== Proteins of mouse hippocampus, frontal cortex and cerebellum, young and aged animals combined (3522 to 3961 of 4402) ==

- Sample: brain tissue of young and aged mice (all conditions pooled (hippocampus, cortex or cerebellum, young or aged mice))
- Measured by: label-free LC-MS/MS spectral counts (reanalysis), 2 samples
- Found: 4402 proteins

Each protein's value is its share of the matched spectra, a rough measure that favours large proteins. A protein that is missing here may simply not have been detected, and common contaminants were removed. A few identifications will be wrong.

3',5'-cyclic-AMP phosphodiesterase 4D (Pde4d): 56 ppm; Corrinoid adenosyltransferase MMAB (Mmab): 56 ppm; Pre-mRNA-processing factor 40 homolog B (Prpf40b): 56 ppm; Nuclear pore complex protein Nup85 (Nup85): 56 ppm; Serine/threonine-protein phosphatase 2B catalytic subunit gamma isoform (Ppp3cc): 56 ppm; Anoctamin-10 (Ano10): 56 ppm; SRA stem-loop-interacting RNA-binding protein, mitochondrial (Slirp): 56 ppm; Vesicle transport protein USE1 (Use1): 56 ppm; Lipid droplet-associated hydrolase (Ldah): 56 ppm; Retinol dehydrogenase 13 (Rdh13): 56 ppm; Translation initiation factor eIF2B subunit epsilon (Eif2b5): 56 ppm.
Scaffold attachment factor B2 (Safb2): 56 ppm; YTH domain-containing family protein 2 (Ythdf2): 56 ppm; FAD synthase (Flad1): 56 ppm; Transmembrane protein 43 (Tmem43): 56 ppm; BMP/retinoic acid-inducible neural-specific protein 1 (Brinp1): 55 ppm; Ribosomal protein S6 kinase delta-1 (Rps6kc1): 55 ppm; DnaJ homolog subfamily B member 14 (Dnajb14): 55 ppm; Protein RER1 (Rer1): 55 ppm; Complex I intermediate-associated protein 30, mitochondrial (Ndufaf1): 55 ppm; Small ribosomal subunit protein mS37 (Chchd1): 55 ppm; Sodium bicarbonate cotransporter 3 (Slc4a7): 55 ppm.
WD repeat-containing protein 91 (Wdr91): 55 ppm; Death-associated protein kinase 1 (Dapk1): 55 ppm; Cell death-inducing p53-target protein 1 (Cdip1): 55 ppm; SH3 domain-binding protein 1 (Sh3bp1): 55 ppm; Protein MIX23 (Mix23): 55 ppm; Serine protease inhibitor A3N (Serpina3n): 55 ppm; Quinone oxidoreductase-like protein 1 (Cryzl1): 55 ppm; RIKEN cDNA 2900026A02 gene (2900026A02Rik): 55 ppm; Myotubularin-related protein 12 (Mtmr12): 55 ppm; Aftiphilin (Aftph): 55 ppm; Swi5-dependent recombination DNA repair protein 1 homolog (Sfr1): 55 ppm.
Anaphase-promoting complex subunit 5 (Anapc5): 55 ppm; Shootin-1 (Shtn1): 55 ppm; Conserved oligomeric Golgi complex subunit 4 (Cog4): 55 ppm; Isochorismatase domain-containing protein 1 (Isoc1): 55 ppm; Transcription factor 20 (Tcf20): 55 ppm; RNA-binding protein 27 (Rbm27): 55 ppm; VPS10 domain-containing receptor SorCS2 (Sorcs2): 55 ppm; Tumor necrosis factor receptor superfamily member 21 (Tnfrsf21): 55 ppm; Beta-parvin (Parvb): 55 ppm; Na(+)/H(+) exchange regulatory cofactor NHE-RF2 (Nherf2): 55 ppm; Polypeptide N-acetylgalactosaminyltransferase 16 (Galnt16): 55 ppm.
Receptor-type tyrosine-protein phosphatase-like N (Ptprn): 55 ppm; Cyclin-dependent kinase 18 (Cdk18): 55 ppm; Electroneutral sodium bicarbonate exchanger 1 (Slc4a8): 55 ppm; Programmed cell death protein 4 (Pdcd4): 55 ppm; Integrator complex subunit 3 (Ints3): 55 ppm; NLR family member X1 (Nlrx1): 55 ppm; Trafficking protein particle complex subunit 3 (Trappc3): 55 ppm; Protein FAM234B (Fam234b): 55 ppm; Peroxisomal targeting signal 1 receptor (Pex5): 55 ppm; Raftlin (Rftn1): 55 ppm; Bone morphogenetic protein receptor type-2 (Bmpr2): 55 ppm.
Protein kinase C-binding protein NELL2 (Nell2): 55 ppm; Spindlin-1 (Spin1): 55 ppm; Protein CUSTOS (Custos): 55 ppm; Cytohesin-3 (Cyth3): 55 ppm; Coiled-coil domain-containing protein 177 (Ccdc177): 55 ppm; G protein-coupled receptor kinase 6 (Grk6): 55 ppm; Chromogranin-A (Chga): 55 ppm; Monoglyceride lipase (Mgll): 55 ppm; PiggyBac transposable element-derived protein 5 (Pgbd5): 55 ppm; Caspase-3 (Casp3): 55 ppm; Adenylate cyclase type 5 (Adcy5): 55 ppm.
5'-3' exoribonuclease 1 (Xrn1): 55 ppm; Leucine-rich repeat transmembrane neuronal protein 1 (Lrrtm1): 54 ppm, found in 1 of 2; Lymphocyte antigen 6H (Ly6h): 54 ppm, found in 1 of 2; Shiftless antiviral inhibitor of ribosomal frameshifting protein homolog (Shfl): 54 ppm, found in 1 of 2; COP9 signalosome complex subunit 7b (Cops7b): 54 ppm, found in 1 of 2; Metabotropic glutamate receptor 3 (Grm3): 54 ppm, found in 1 of 2; Beta-arrestin-2 (Arrb2): 54 ppm, found in 1 of 2; Sphingomyelin phosphodiesterase 3 (Smpd3): 54 ppm, found in 1 of 2; Low-density lipoprotein receptor-related protein 1B (Lrp1b): 54 ppm, found in 1 of 2; Gamma-aminobutyric acid receptor subunit alpha-4 (Gabra4): 54 ppm, found in 1 of 2; Cytoplasmic protein NCK2 (Nck2): 54 ppm, found in 1 of 2.
Pyridoxal-dependent decarboxylase domain-containing protein 1 (Pdxdc1): 54 ppm, found in 1 of 2; Ras and Rab interactor 1 (Rin1): 54 ppm, found in 1 of 2; Protein ZNF365 (Znf365): 54 ppm, found in 1 of 2; Serine/threonine-protein kinase LMTK2 (Lmtk2): 54 ppm, found in 1 of 2; 5'-3' exonuclease PLD3 (Pld3): 54 ppm, found in 1 of 2; Synaptotagmin-5 (Syt5): 54 ppm, found in 1 of 2; Phosphoglycerate mutase 2 (Pgam2): 54 ppm, found in 1 of 2; S phase cyclin A-associated protein in the ER (Scaper): 54 ppm, found in 1 of 2; DBIRD complex subunit ZNF326 (Znf326): 54 ppm, found in 1 of 2; Peptidyl-glycine alpha-amidating monooxygenase (Pam): 54 ppm, found in 1 of 2; SHC-transforming protein 3 (Shc3): 54 ppm, found in 1 of 2.
Janus kinase and microtubule-interacting protein 1 (Jakmip1): 54 ppm, found in 1 of 2; Conserved oligomeric Golgi complex subunit 3 (Cog3): 54 ppm, found in 1 of 2; Tudor domain-containing protein 7 (Tdrd7): 54 ppm, found in 1 of 2; Zinc finger E-box-binding homeobox 2 (Zeb2): 54 ppm, found in 1 of 2; Serine/threonine-protein kinase TBK1 (Tbk1): 54 ppm, found in 1 of 2; Volume-regulated anion channel subunit LRRC8C (Lrrc8c): 54 ppm, found in 1 of 2; Muscarinic acetylcholine receptor M3 (Chrm3): 54 ppm, found in 1 of 2; A-kinase anchor protein 8-like (Akap8l): 54 ppm, found in 1 of 2; Teneurin-3 (Tenm3): 54 ppm, found in 1 of 2; 1-phosphatidylinositol 3-phosphate 5-kinase (Pikfyve): 54 ppm, found in 1 of 2; Plexin-A2 (Plxna2): 54 ppm, found in 1 of 2.
Afamin (Afm): 48 ppm, found in 1 of 2; Sodium channel regulatory subunit beta-1 (Scn1b): 48 ppm, found in 1 of 2; Mitochondrial import inner membrane translocase subunit Tim8 A (Timm8a1): 48 ppm, found in 1 of 2; Mas-related G-protein coupled receptor member F (Mrgprf): 48 ppm, found in 1 of 2; Collagen alpha-1(IV) chain (Col4a1): 48 ppm, found in 1 of 2; Integrin beta-5 (Itgb5): 48 ppm, found in 1 of 2; Excitatory amino acid transporter 4 (Slc1a6): 48 ppm, found in 1 of 2; Protein FAM107B (Fam107b): 48 ppm, found in 1 of 2; PAX3- and PAX7-binding protein 1 (Paxbp1): 48 ppm, found in 1 of 2; Spectrin alpha chain, erythrocytic 1 (Spta1): 48 ppm, found in 1 of 2; Alpha-aminoadipic semialdehyde synthase, mitochondrial (Aass): 48 ppm, found in 1 of 2.
Sodium-coupled neutral amino acid symporter 1 (Slc38a1): 48 ppm, found in 1 of 2; Zinc finger protein 385B (Znf385b): 48 ppm, found in 1 of 2; Nexilin (Nexn): 48 ppm, found in 1 of 2; Phosphatidylserine lipase ABHD16A (Abhd16a): 48 ppm, found in 1 of 2; Guanosine-3',5'-bis(diphosphate) 3'-pyrophosphohydrolase MESH1 (Hddc3): 47 ppm; Coiled-coil domain-containing protein 91 (Ccdc91): 47 ppm; 2-amino-3-ketobutyrate coenzyme A ligase, mitochondrial (Gcat): 47 ppm; Sister chromatid cohesion protein PDS5 homolog A (Pds5a): 47 ppm; Mitochondrial import inner membrane translocase subunit TIM14 (Dnajc19): 47 ppm; Lys-63-specific deubiquitinase BRCC36 (Brcc3): 47 ppm; ATP synthase F(0) complex subunit f, mitochondrial (Atp5mf): 47 ppm.
Acireductone dioxygenase (Adi1): 47 ppm; WW domain-containing adapter protein with coiled-coil (Wac): 47 ppm; Microtubule cross-linking factor 1 (Mtcl1): 47 ppm; Haloacid dehalogenase-like hydrolase domain-containing 5 (Hdhd5): 47 ppm; Ubiquitin-like protein 7 (Ubl7): 47 ppm; Mitochondrial intermembrane space import and assembly protein 40 (Chchd4): 47 ppm; Spermine synthase (Sms): 47 ppm; Peroxisomal acyl-coenzyme A oxidase 3 (Acox3): 47 ppm; Protein archease (Zbtb8os): 47 ppm; PX domain-containing protein kinase-like protein (Pxk): 47 ppm; Vesicular integral-membrane protein VIP36 (Lman2): 47 ppm.
Serine/threonine-protein kinase Nek9 (Nek9): 47 ppm; Tuftelin-interacting protein 11 (Tfip11): 47 ppm; Clarin-2 (Clrn2): 47 ppm; Histone H2A (H2ac1): 47 ppm; Myosin phosphatase Rho-interacting protein (Q8C8T6): 47 ppm; Junctional adhesion molecule B (Jam2): 47 ppm; 26S proteasome non-ATPase regulatory subunit 9 (Psmd9): 47 ppm; Telomeric repeat-binding factor 2-interacting protein 1 (Terf2ip): 47 ppm; Histone PARylation factor 1 (Hpf1): 47 ppm; FAS-associated factor 1 (Faf1): 47 ppm; Large ribosomal subunit protein eL33 (Rpl35a): 47 ppm.
E3 ubiquitin-protein ligase TRIP12 (Trip12): 47 ppm; RUN and FYVE domain-containing protein 1 (Rufy1): 47 ppm; Actin-binding LIM protein 3 (Ablim3): 47 ppm; Mitochondrial potassium channel (Ccdc51): 47 ppm; RAC-beta serine/threonine-protein kinase (Akt2): 47 ppm; 5'-AMP-activated protein kinase subunit beta-1 (Prkab1): 47 ppm; Spliceosome-associated protein CWC15 homolog (Cwc15): 47 ppm; human endogenous retrovirus K endopeptidase (gag): 47 ppm; Potassium voltage-gated channel subfamily A member 2 (Kcna2): 47 ppm; Collagen alpha-1(VI) chain (Col6a1): 47 ppm; Ankyrin repeat domain-containing protein 34B (Ankrd34b): 47 ppm.
Double-strand-break repair protein rad21 homolog (Rad21): 47 ppm; NADH dehydrogenase [ubiquinone] flavoprotein 3, mitochondrial (Ndufv3): 47 ppm; Guanine nucleotide exchange factor DBS (Mcf2l): 47 ppm; Metabotropic glutamate receptor 4 (Grm4): 47 ppm; RNA-binding protein 8A (Rbm8a): 47 ppm; Protein transport protein Sec16A (Sec16a): 47 ppm; Alpha-crystallin B chain (Cryab): 47 ppm; Sperm-associated antigen 7 (Spag7): 47 ppm; LIM domain kinase 1 (Limk1): 47 ppm; Small nuclear ribonucleoprotein-associated protein B (Snrpb): 47 ppm; Phosphoprotein associated with glycosphingolipid-enriched microdomains 1 (Pag1): 47 ppm.
Mitofusin-1 (Mfn1): 47 ppm; Protein-arginine deiminase type-2 (Padi2): 47 ppm; Friend virus susceptibility 1 (2410002F23Rik): 47 ppm; Transcription factor BTF3 (Btf3): 47 ppm; DNA-directed RNA polymerases I, II, and III subunit RPABC1 (Polr2e): 47 ppm; Splicing factor 3B subunit 6 (Sf3b6): 47 ppm; Melanoma-associated antigen D1 (Maged2): 47 ppm; DENN domain-containing protein 5A (Dennd5a): 46 ppm; Peptidylprolyl isomerase domain and WD repeat-containing protein 1 (Ppwd1): 46 ppm; Nuclear pore complex protein Nup88 (Nup88): 46 ppm; D-glutamate cyclase, mitochondrial (Dglucy): 46 ppm.
Zinc phosphodiesterase ELAC protein 2 (Elac2): 46 ppm; Pleckstrin homology domain-containing family A member 6 (Plekha6): 46 ppm; Pleckstrin homology-like domain family B member 1 (Phldb1): 46 ppm; 5-oxoprolinase (Oplah): 46 ppm; Luc7-like protein 3 (Luc7l3): 46 ppm; Transforming growth factor-beta receptor-associated protein 1 (Tgfbrap1): 46 ppm; DNA (cytosine-5)-methyltransferase 1 (Dnmt1): 46 ppm; PRELI domain containing protein 3A (Prelid3a): 46 ppm; UV radiation resistance-associated protein (Uvrag): 46 ppm; SEC14-like protein 1 (Sec14l1): 46 ppm; Vacuolar protein sorting-associated protein 37A (Vps37a): 46 ppm.
Polyadenylate-binding protein-interacting protein 1 (Paip1): 46 ppm; Thioredoxin-related transmembrane protein 1 (Tmx1): 46 ppm; General transcription factor 3C polypeptide 1 (Gtf3c1): 46 ppm; SH3 domain-binding glutamic acid-rich-like protein 3 (Sh3bgrl3): 46 ppm; E3 ubiquitin-protein ligase HECW2 (Hecw2): 46 ppm; Stromal membrane-associated protein 1 (Smap1): 46 ppm; Gap junction gamma-3 protein (Gjc3): 46 ppm; Peptidyl-prolyl cis-trans isomerase FKBP1B (Fkbp1b): 46 ppm; Ras-related protein Rab-2B (Rab2b): 46 ppm; Phosphatidylserine synthase 2 (Ptdss2): 46 ppm; Attractin (Atrn): 46 ppm.
6-pyruvoyl tetrahydrobiopterin synthase (Pts): 46 ppm; Regulator of G-protein signaling 20 (Rgs20): 46 ppm; Protein canopy homolog 2 (Cnpy2): 46 ppm; Acidic fibroblast growth factor intracellular-binding protein (Fibp): 46 ppm; Exostosin-like 2 (Extl2): 46 ppm; Chromobox protein homolog 6 (Cbx6): 46 ppm; AP-1 complex subunit sigma-2 (Ap1s2): 46 ppm; BLOC-1-related complex subunit 5 (Borcs5): 46 ppm; Phospholysine phosphohistidine inorganic pyrophosphate phosphatase (Lhpp): 46 ppm; Telomerase RNA component interacting RNase (Trir): 46 ppm; Carboxyl-terminal PDZ ligand of neuronal nitric oxide synthase protein (Nos1ap): 46 ppm.
Cytochrome c oxidase assembly factor 3 homolog, mitochondrial (Coa3): 46 ppm; Mitochondrial import receptor subunit TOM40B (Tomm40l): 46 ppm; Cytoglobin (Cygb): 46 ppm; tRNA (guanine(10)-N(2))-methyltransferase TRMT11 (Trmt11): 46 ppm; Transmembrane protein 33 (Tmem33): 46 ppm; Mitochondrial import inner membrane translocase subunit TIM16 (Pam16): 46 ppm; Ragulator complex protein LAMTOR1 (Lamtor1): 46 ppm; NAD(P)H oxidoreductase RTN4IP1, mitochondrial (Rtn4ip1): 46 ppm; Mannose-1-phosphate guanylyltransferase regulatory subunit alpha (Gmppa): 46 ppm; Protein arginine N-methyltransferase 3 (Prmt3): 46 ppm; Neuritin (Nrn1): 46 ppm.
DnaJ homolog subfamily C member 10 (Dnajc10): 46 ppm; p21-activated protein kinase-interacting protein 1 (Pak1ip1): 46 ppm; Ribosome quality control complex subunit NEMF (Nemf): 46 ppm; DnaJ homolog subfamily C member 27 (Dnajc27): 46 ppm; Non-lysosomal glucosylceramidase (Gba2): 46 ppm; Golgi-associated PDZ and coiled-coil motif-containing protein (Gopc): 46 ppm; ELMO domain-containing protein 2 (Elmod2): 46 ppm; Protein S100-A1 (S100a1): 46 ppm; Protein-L-isoaspartate O-methyltransferase domain-containing protein 1 (Pcmtd1): 46 ppm; Protein THEM6 (Them6): 46 ppm; N-alpha-acetyltransferase 20 (Naa20): 46 ppm.
ADP-ribosylation factor-like protein 5A (Arl5a): 46 ppm; Ubiquitin-fold modifier 1 (Ufm1): 46 ppm; Phospholipase DDHD1 (Ddhd1): 46 ppm; Ubiquitin-conjugating enzyme E2 G1 (Ube2g1): 46 ppm; BSD domain-containing protein 1 (Bsdc1): 46 ppm; cAMP-dependent protein kinase inhibitor alpha (Pkia): 46 ppm; tRNA (guanine(6)-N(2))-methyltransferase THUMP3 (Thumpd3): 46 ppm; Ras GTPase-activating protein-binding protein 1 (G3bp1): 46 ppm; 2',5'-phosphodiesterase 12 (Pde12): 46 ppm; DENN domain-containing protein 11 (Dennd11): 46 ppm; Cilia- and flagella-associated protein 418 (Cfap418): 46 ppm.
F-BAR domain only protein 2 (Fcho2): 46 ppm; Trafficking protein particle complex subunit 14 (Trappc14): 46 ppm; Nuclear ubiquitous casein and cyclin-dependent kinase substrate 1 (Nucks1): 46 ppm; non-specific serine/threonine protein kinase (Trp53rka): 46 ppm; BTB/POZ domain-containing protein KCTD12 (Kctd12): 46 ppm; Alpha-2-antiplasmin (Serpinf2): 46 ppm; Sodium-dependent phosphate transporter 1 (Slc20a1): 46 ppm; Hematopoietic progenitor cell antigen CD34 (Cd34): 46 ppm; Lysosomal acid glucosylceramidase (Gba1): 46 ppm; ATP synthase F(0) complex subunit 8 (Mtatp8): 46 ppm; NADH-ubiquinone oxidoreductase chain 4 (Mtnd4): 46 ppm.
COMM domain-containing protein 2 (Commd2): 46 ppm; Heterogeneous nuclear ribonucleoprotein H3 (Hnrnph3): 46 ppm; Engulfment and cell motility protein 1 (Elmo1): 46 ppm; Nucleotidyltransferase MB21D2 (Mb21d2): 46 ppm; Ras-related protein Rab-30 (Rab30): 46 ppm; Anion exchange protein 3 (Slc4a3): 46 ppm; cAMP-regulated phosphoprotein 19 (Arpp19): 46 ppm; Oxysterol-binding protein-related protein 11 (Osbpl11): 46 ppm; RNA N(6)-adenosine-methyltransferase METTL16 (Mettl16): 46 ppm; Zinc finger FYVE domain-containing protein (Zfyve9): 46 ppm; Fructose-2,6-bisphosphatase TIGAR (Tigar): 46 ppm.
OTU domain-containing protein 7B (Otud7b): 46 ppm; PITH domain-containing protein 1 (Pithd1): 46 ppm; CGG triplet repeat-binding protein 1 (Cggbp1): 46 ppm; 3-hydroxyacyl-CoA dehydrogenase type-2 (Hsd17b10): 46 ppm; 2-hydroxyacyl-CoA lyase 2 (Ilvbl): 46 ppm; Copper transport protein ATOX1 (Atox1): 46 ppm; ATPase inhibitor, mitochondrial (Atp5if1): 46 ppm; D-dopachrome decarboxylase (Ddt): 46 ppm; Syndecan-4 (Sdc4): 46 ppm; DnaJ homolog subfamily B member 6 (Dnajb6): 46 ppm; Tetraspanin-9 (Tspan9): 46 ppm.
Voltage-dependent calcium channel gamma-2 subunit (Cacng2): 46 ppm; Syntaxin-8 (Stx8): 46 ppm; Heme A synthase COX15 (Cox15): 46 ppm; Fibroblast growth factor 1 (Fgf1): 46 ppm; E3 ubiquitin-protein ligase BRE1B (Rnf40): 46 ppm; F-box only protein 21 (Fbxo21): 46 ppm; Complex III assembly factor LYRM7 (Lyrm7): 46 ppm; Annexin A1 (Anxa1): 46 ppm; Motile sperm domain-containing protein 2 (Mospd2): 46 ppm; Thioredoxin (Txn): 46 ppm; Cationic amino acid transporter 2 (Slc7a2): 46 ppm.
Polycomb complex protein BMI-1 (Bmi1): 46 ppm; E3 ubiquitin-protein ligase MGRN1 (Mgrn1): 46 ppm; Proline-rich transmembrane protein 3 (Prrt3): 46 ppm; Eukaryotic translation initiation factor 1 (Eif1): 46 ppm; Large ribosomal subunit protein mL53 (Mrpl53): 46 ppm; CD2-associated protein (Cd2ap): 46 ppm; G-protein-signaling modulator 1 (Gpsm1): 46 ppm; Ubiquitin-conjugating enzyme E2 H (Ube2h): 46 ppm; Large ribosomal subunit protein mL39 (Mrpl39): 46 ppm; Pre-mRNA-splicing factor ISY1 homolog (Isy1): 46 ppm; Ubiquitin-conjugating enzyme E2 J1 (Ube2j1): 46 ppm.
Phosphorylated adapter RNA export protein (Phax): 46 ppm; Tetratricopeptide repeat protein 33 (Ttc33): 46 ppm; ELMO domain-containing protein 1 (Elmod1): 46 ppm; E3 ubiquitin-protein transferase MAEA (Maea): 46 ppm; Interactor protein for cytohesin exchange factors 1 (Ipcef1): 46 ppm; FMR1-interacting protein NUFIP2 (Nufip2): 46 ppm; Selenoprotein F (Selenof): 46 ppm; Splicing factor U2AF 35 kDa subunit (U2af1): 46 ppm; Multiple C2 and transmembrane domain-containing protein 1 (Mctp1): 46 ppm; Torsin-1A (Tor1a): 46 ppm; Legumain (Lgmn): 46 ppm.
Testican-1 (Spock1): 46 ppm; Conserved oligomeric Golgi complex subunit 2 (Cog2): 46 ppm; Chloride channel CLIC-like protein 1 (Clcc1): 46 ppm; Bifunctional UDP-N-acetylglucosamine 2-epimerase/N-acetylmannosamine kinase (Gne): 46 ppm; NEDD4-like E3 ubiquitin-protein ligase WWP1 (Wwp1): 46 ppm; Mitochondrial Rho GTPase 2 (Rhot2): 46 ppm; mRNA-decapping enzyme 1A (Dcp1a): 46 ppm; Myosin light chain kinase, smooth muscle (Mylk): 46 ppm; Lon protease homolog 2, peroxisomal (Lonp2): 46 ppm; Family with sequence similarity 171, member A1 (Fam171a1): 46 ppm; 3-keto-steroid reductase/17-beta-hydroxysteroid dehydrogenase 7 (Hsd17b7): 46 ppm.
Protein phosphatase 1 regulatory subunit 16A (Ppp1r16a): 46 ppm; Ubiquilin-4 (Ubqln4): 46 ppm; EH domain-containing protein 2 (Ehd2): 46 ppm; Rho guanine nucleotide exchange factor 26 (Arhgef26): 46 ppm; SWI/SNF-related matrix-associated actin-dependent regulator of chromatin subfamily A-like protein 1 (Smarcal1): 46 ppm; LIM and cysteine-rich domains protein 1 (Lmcd1): 46 ppm; Kelch repeat and BTB domain-containing protein 2 (Kbtbd2): 46 ppm; K Homology domain-containing protein (Fubp3): 46 ppm; Protein farnesyltransferase subunit beta (Fntb): 46 ppm; PCI domain-containing protein 2 (Pcid2): 46 ppm; Large ribosomal subunit protein bL33m (Mrpl33): 46 ppm.
Branched-chain alpha-ketoacid dehydrogenase kinase (Bckdk): 46 ppm; Mitochondrial adenyl nucleotide antiporter SLC25A24 (Slc25a24): 46 ppm; Matrilin-4 (Matn4): 44 ppm; Acyl-CoA (8-3)-desaturase (Fads1): 44 ppm; Small ribosomal subunit protein mS25 (Mrps25): 44 ppm; Cancer-related nucleoside-triphosphatase homolog (Ntpcr): 44 ppm; Maspardin (Spg21): 44 ppm; Iron-sulfur cluster transfer protein NUBPL (Nubpl): 44 ppm; Folate receptor alpha (Folr1): 44 ppm; Small integral membrane protein 18 (Smim18): 44 ppm; Calcipressin-2 (Rcan2): 44 ppm.
Membrane-associated guanylate kinase, WW and PDZ domain-containing protein 3 (Magi3): 44 ppm; Fatty acyl-CoA reductase 1 (Far1): 44 ppm; Exocyst complex component 6 (Exoc6): 44 ppm; SURP and G-patch domain-containing protein 1 (Sugp1): 44 ppm; BCAS3 microtubule associated cell migration factor (Bcas3): 44 ppm; Tyrosine--tRNA ligase, mitochondrial (Yars2): 44 ppm; Protein Hook homolog 1 (Hook1): 44 ppm; Survival of motor neuron-related-splicing factor 30 (Smndc1): 44 ppm; Alpha-taxilin (Txlna): 44 ppm; Switch-associated protein 70 (Swap70): 44 ppm; UPF3 regulator of nonsense transcripts homolog B (yeast) (Upf3b): 44 ppm.
Lysophospholipase-like protein 1 (Lyplal1): 44 ppm; UbiE1 (Tmt1a): 44 ppm; Volume-regulated anion channel subunit LRRC8D (Lrrc8d): 44 ppm; G protein-coupled receptor kinase 3 (Grk3): 44 ppm; Rho guanine nucleotide exchange factor 6 (Arhgef6): 44 ppm; Protein argonaute-1 (Ago1): 44 ppm; Chromodomain helicase DNA binding protein 3 (Chd3): 44 ppm; Kinesin light chain 4 (Klc4): 44 ppm; C-Jun-amino-terminal kinase-interacting protein 1 (Mapk8ip1): 44 ppm; Glycogenin-1 (Gyg1): 44 ppm; NFX1-type zinc finger-containing protein 1 (Znfx1): 44 ppm.
Proteasome assembly chaperone 1 (Psmg1): 44 ppm; H(+)/Cl(-) exchange transporter 3 (Clcn3): 44 ppm; Protein tweety homolog 3 (Ttyh3): 44 ppm; Activator of 90 kDa heat shock protein ATPase homolog 2 (Ahsa2): 44 ppm; Golgi SNAP receptor complex member 2 (Gosr2): 44 ppm; Membrane-bound acylglycerophosphatidylinositol O-acyltransferase MBOAT7 (Mboat7): 44 ppm; Parafibromin (Cdc73): 44 ppm; Large ribosomal subunit protein mL48 (Mrpl48): 44 ppm; Small ribosomal subunit protein bS6m (Mrps6): 44 ppm; Multiple coagulation factor deficiency protein 2 homolog (Mcfd2): 44 ppm; Centriole, cilia and spindle-associated protein (Ccsap): 44 ppm.
Metaxin-1 (Mtx1): 44 ppm; FERRY endosomal RAB5 effector complex subunit 3 (Ferry3): 44 ppm; Target of Myb1 membrane trafficking protein (Tom1): 44 ppm; Transmembrane protein 132A (Tmem132a): 44 ppm; H(+)/Cl(-) exchange transporter 6 (Clcn6): 44 ppm; Golgi phosphoprotein 3 (Golph3): 44 ppm; Importin-11 (Ipo11): 44 ppm; Fatty-acid amide hydrolase 1 (Faah): 44 ppm; R3H domain containing 1 (R3hdm1): 44 ppm; Large ribosomal subunit protein eL34 (Rpl34): 44 ppm; PDZ domain-containing protein 8 (Pdzd8): 44 ppm.
Protein C-mannosyl-transferase DPY19L1 (Dpy19l1): 44 ppm; Synaptojanin-2-binding protein (Synj2bp): 44 ppm; Large ribosomal subunit protein uL13m (Mrpl13): 44 ppm; TBC1 domain family member 15 (Tbc1d15): 44 ppm; Oxysterol-binding protein-related protein 2 (Osbpl2): 44 ppm; SWI/SNF-related matrix-associated actin-dependent regulator of chromatin subfamily D member 1 (Smarcd1): 44 ppm; Ras-related protein Rab-33A (Rab33a): 44 ppm; SAP30-binding protein (Sap30bp): 44 ppm; Ubiquitin-conjugating enzyme E2 Z (Ube2z): 44 ppm; Transcription factor HIVEP2 (Hivep2): 44 ppm; ADP-ribose glycohydrolase MACROD2 (Macrod2): 44 ppm.
BBSome complex member BBS7 (Bbs7): 44 ppm; Spermatogenesis-associated serine-rich protein 2 (Spats2): 44 ppm; Polyadenylate-binding protein 2 (Pabpn1): 44 ppm; GRAM domain-containing protein 4 (Gramd4): 44 ppm; Podocalyxin-like protein 2 (Podxl2): 44 ppm; Conserved oligomeric Golgi complex subunit 5 (Cog5): 44 ppm; Mothers against decapentaplegic homolog 3 (Smad3): 44 ppm; 26S proteasome non-ATPase regulatory subunit 5 (Psmd5): 44 ppm; Zinc finger CCCH domain-containing protein 14 (Zc3h14): 44 ppm; Armadillo repeat-containing X-linked protein 3 (Armcx3): 44 ppm; Heme-binding protein 1 (Hebp1): 44 ppm.
E3 ubiquitin-protein ligase LRSAM1 (Lrsam1): 44 ppm; E3 ubiquitin-protein ligase Praja-2 (Pja2): 44 ppm; Amphoterin-induced protein 1 (Amigo1): 44 ppm; Arf-GAP domain and FG repeat-containing protein 2 (Agfg2): 44 ppm; Protein CLEC16A (Clec16a): 44 ppm; Arf-GAP with coiled-coil, ANK repeat and PH domain-containing protein (Acap3): 44 ppm; Synaptic vesicle 2-related protein (Svop): 44 ppm; Complement component receptor 1-like protein (Cr1l): 44 ppm; Surfeit locus protein 4 (Surf4): 44 ppm; Semaphorin-4A (Sema4a): 44 ppm; Serum paraoxonase/arylesterase 2 (Pon2): 44 ppm.
Receptor tyrosine-protein kinase erbB-4 (Erbb4): 44 ppm; Calpain-7 (Capn7): 44 ppm; Membrane-associated progesterone receptor component 2 (Pgrmc2): 44 ppm; Poly(A) binding protein, cytoplasmic 1-like 2A (Pabpc1l2a): 44 ppm; Ryanodine receptor 3 (Ryr3): 44 ppm; Erlin-1 (Erlin1): 44 ppm; Small conductance calcium-activated potassium channel protein 2 (Kcnn2): 44 ppm; Plakophilin-2 (Pkp2): 43 ppm, found in 1 of 2; Histidine--tRNA ligase, mitochondrial (Hars2): 43 ppm, found in 1 of 2; Voltage-dependent calcium channel gamma-3 subunit (Cacng3): 43 ppm, found in 1 of 2; Mitochondrial uncoupling protein 4 (Slc25a27): 43 ppm, found in 1 of 2.
RING finger protein 141 (Rnf141): 43 ppm, found in 1 of 2; Palmitoyl thioesterase CPT1C (Cpt1c): 43 ppm, found in 1 of 2; Intracellular hyaluronan-binding protein 4 (Habp4): 43 ppm, found in 1 of 2; Serine/threonine-protein phosphatase 2A 55 kDa regulatory subunit B delta isoform (Ppp2r2d): 43 ppm, found in 1 of 2; Opioid growth factor receptor (Ogfr): 43 ppm, found in 1 of 2; LysM and putative peptidoglycan-binding domain-containing protein 1 (Lysmd1): 43 ppm, found in 1 of 2; NMDA receptor synaptonuclear signaling and neuronal migration factor (Nsmf): 43 ppm, found in 1 of 2; Synaptotagmin-17 (Syt17): 43 ppm, found in 1 of 2; Spondin-1 (Spon1): 43 ppm, found in 1 of 2; Complexin-3 (Cplx3): 43 ppm, found in 1 of 2; SLIT and NTRK-like protein 5 (Slitrk5): 43 ppm, found in 1 of 2.